Arabidopsis thaliana CRCK3 (Calmodulin-binding receptor-like cytoplasmic kinase 3)

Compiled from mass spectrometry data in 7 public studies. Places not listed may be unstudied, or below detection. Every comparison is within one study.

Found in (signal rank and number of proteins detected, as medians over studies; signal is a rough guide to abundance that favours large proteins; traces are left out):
root	#4200 of 7800 (2 studies, 2800 to 5500)
seed	#4500 of 7800 (1 study)
whole plant	#6900 of 10000 (1 study)

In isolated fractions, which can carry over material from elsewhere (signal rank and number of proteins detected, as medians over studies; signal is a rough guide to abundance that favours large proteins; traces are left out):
cultured cells, clathrin-coated vesicles	#600 of 3400 (1 study)

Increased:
Cvi-0 vs Col-0, imbibed seeds, monosomal fraction — seeds of Arabidopsis thaliana accession Cvi-0 vs seeds of Arabidopsis thaliana accession Col-0 — 2.6-fold (n=3)

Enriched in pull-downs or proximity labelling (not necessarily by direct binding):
YFP-RH3 pull-down vs untransformed control, Pst DC3000 hrcC- inoculated — anti-GFP pull-downs from leaves of adult Arabidopsis thaliana plants inoculated with Pseudomonas syringae pv. tomato DC3000 hrcC- — quantified only in RH3 hrcC- (n=3)
YFP-RH3 pull-down vs untransformed control, Pst DC3000 (HopZ1a) inoculated — anti-GFP pull-downs from leaves of adult Arabidopsis thaliana plants inoculated with Pseudomonas syringae pv. tomato DC3000 (HopZ1a) — quantified only in RH3 HopZ1a (n=3)